**Hoga1 (4-hydroxy-2-oxoglutarate aldolase, mitochondrial), Mus musculus**

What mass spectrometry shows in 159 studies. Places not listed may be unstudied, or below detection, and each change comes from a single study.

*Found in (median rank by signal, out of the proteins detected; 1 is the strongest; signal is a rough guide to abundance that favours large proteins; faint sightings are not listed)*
• kidney tubules  #240 of 6100 (2 studies, 240 to 250)
• kidney  #360 of 5100 (26 studies, middle half 300 to 660)
• liver  #400 of 4500 (92 studies, middle half 280 to 590)
• primary hepatocytes  #580 of 4900 (2 studies, 520 to 640)
• hepatocytes  #700 of 3900 (5 studies, 150 to 790)
• glomerulus  #840 of 4200 (5 studies, 240 to 4100)
• kidney cortex  #560 of 1700 (1 study)
• kidney (Mus musculus with Mouse kidney parvovirus)  #760 of 2100 (1 study)
• urine  #760 of 2000 (1 study)
• type II pneumocytes  #720 of 1600 (1 study)
• reprogrammed hepatocytes  #1200 of 3800 (1 study)
• kidney glomerulus  #3000 of 8800 (1 study)
• intestinal epithelial cells  #2800 of 7300 (1 study)
• nucleus pulposus  #2200 of 4300 (1 study)
• subcutaneous adipose tissue  #2700 of 6200 (2 studies, 1900 to 3600)
• visceral adipose tissue  #2800 of 6300 (2 studies, 1100 to 4500)
• distal colon  #3200 of 6000 (1 study)
• glomeruli  #4200 of 9700 (1 study)
• astrocytes  #3500 of 6100 (1 study)
• liver sinusoidal endothelial cells  #3800 of 6500 (1 study)
• pancreatic islets  #3500 of 5500 (1 study)
• lung  #4700 of 8000 (2 studies, 2900 to 6600)
• brown adipose tissue  #4900 of 7900 (1 study)
• colon  #5900 of 8800 (1 study)

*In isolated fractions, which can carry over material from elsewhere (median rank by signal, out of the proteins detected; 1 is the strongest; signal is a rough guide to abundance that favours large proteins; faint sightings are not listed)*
• liver, cytoplasm  #280 of 6600 (1 study)
• liver, mitochondria  #160 of 1500 (8 studies, middle half 140 to 230)
• kidney, mitochondria  #170 of 1100 (2 studies, 150 to 180)
• primary hepatocytes, culture medium  #270 of 2900 (1 study)
• kidney, extracted fraction  #260 of 2300 (1 study)
• primary hepatocytes, insoluble fraction  #310 of 2200 (1 study)
• liver, membranes  #490 of 3500 (1 study)
• kidney tubular epithelial cells, mitochondria  #310 of 1400 (1 study)
• liver, nuclear extract  #680 of 6500 (1 study)
• kidney, nuclear extract  #850 of 7200 (1 study)
• hepatocytes, culture medium  #390 of 1400 (1 study)
• mesothelial cells, membranes  #1500 of 6000 (1 study)

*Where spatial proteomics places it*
• mitochondrion  liver

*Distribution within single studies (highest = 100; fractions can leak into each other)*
• liver mitochondria 100, kidney mitochondria 41, brown adipose tissue mitochondria 1, heart mitochondria 1
• kidney 100, liver 71, brain 12
• kidney 100
• kidney 100, liver 99, brain 7
• liver 100, kidney 45, gonadal adipose tissue 4

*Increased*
• 4 weeks vs 1 week of age, in kidney of C57BL/6J mice: 2x (n=10)
• NPLC0393 vs no NPLC0393, both with CCl4, in liver of male C57BL/6 mice: 1.6x (n=3)
• 24 h 2D culture of primary hepatocytes vs whole liver, in primary hepatocytes isolated from liver of adult male C57BL/6NTac mice and 2D-cultured vs liver of adult male C57BL/6NTac mice: 2.1x (n=8)
• cold (5 °C) vs thermoneutral (30 °C), 3 weeks, in subcutaneous white adipose tissue of male C57BL/6J mice: 1.6x (n=5)

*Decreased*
• wild-type C. rodentium-attached cells (6 dpi) vs uninfected, in EpCAM+ colonic epithelial cells sorted from distal colon of C57BL/6 mice: 1.7x (n=3)
• CRM12 C. rodentium-attached cells (6 dpi) vs uninfected, in EpCAM+ colonic epithelial cells sorted from distal colon of C57BL/6 mice: 1.3x (n=3)
• medium from Atg7 knockout adipocytes vs medium from wild type adipocytes, both on high-fat diet, in medium conditioned for 24 h by gonadal white adipose tissue adipocytes from high-fat-diet-fed mice: 1.8x (n=4)
• wild-type Citrobacter rodentium infection vs uninfected, in intestinal epithelial cells isolated from the colon of mice: 2.4x (n=2)
• unilateral ureteral obstruction vs sham operation, in kidney of adult mice: 5.8x (n=5)
• DEN-induced tumor vs nontumor tissue of DEN-treated mice, in mitochondria isolated from liver of adult C3H/HeJ mice: 1.7x (n=9)
• Fbxl4 knockout vs wild type, in liver of 1-year-old mice: 2x (n=3)
• CCl4 vs olive oil control, in liver of male C57BL/6 mice: 1.5x (n=3)
• advanced NASH (fibrotic) vs normal, in liver of mice: 1.8x (n=8)
• hepatocyte-specific Atg7 knockout vs control, in cytoplasmic fraction of livers from 3-month-old C57BL/6 mice: 1.5x

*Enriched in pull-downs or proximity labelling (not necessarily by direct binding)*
• BIN1 isoform 1-TurboID vs cytosolic TurboID proximity labeling, in streptavidin pull-downs of TurboID-biotinylated proteins from hippocampus-cortex of adult C57BL/6J mice expressing TurboID in neurons after 5 days of biotin in drinking water: 2.3x (n=9)
• photocatalyst CAT-S labeling vs no-catalyst control, in streptavidin pull-downs of mitochondrial proximity-labeled proteins from dissociated kidney cells of healthy C57BL/6 mice: 2.6x (n=3)
• SSBP1 antibody vs PABPC1 antibody, in antibody-guided proximity-labeling pull-downs from mouse RAW264.7 macrophage cells: 4.4x (n=3)

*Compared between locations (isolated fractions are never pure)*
• abscess interface vs cortex, 10 days post infection, in Mus musculus: quantified only in Cortex 10 dpi (n=2)
• kidney vs brain, in Mus musculus: 8.4x higher (n=2)
• kidney vs brain, in Mus musculus: 13x higher (n=2)
• abscess vs cortex, 10 days post infection, in Mus musculus: quantified only in Cortex 10 dpi (n=2)
• liver vs heart, in Mus musculus mitochondria: 420x higher (n=5)
• lobule layer 8 vs lobule layer 1, in hepatocytes sorted by CD73 and E-cadherin from mouse liver: 1.9x higher (n=5)
• liver vs brain, in Mus musculus: 6x higher (n=2)
• liver vs brain, in Mus musculus: 13x higher (n=2)
• lung vs liver, ZT7, in Mus musculus nuclear extract: 25x lower (n=3)
• lung vs liver, ZT10, in Mus musculus nuclear extract: 92x lower (n=3)

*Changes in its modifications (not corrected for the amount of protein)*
• S141 phosphorylation (Q9DCU9): long-acting glucagon analogue vs vehicle, chow diet, in liver of mice: 4x higher (n=4)